Title: Cfap53, Cilia- and flagella-associated protein 53, Mus musculus

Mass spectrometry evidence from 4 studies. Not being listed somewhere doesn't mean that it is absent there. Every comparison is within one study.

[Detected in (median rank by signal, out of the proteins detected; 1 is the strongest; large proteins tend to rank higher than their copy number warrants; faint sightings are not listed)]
* sperm — #1000 of 4600 (2 studies, 600 to 1400)
* cardiomyocytes — #570 of 910 (1 study)
* round spermatids — #4700 of 7000 (1 study)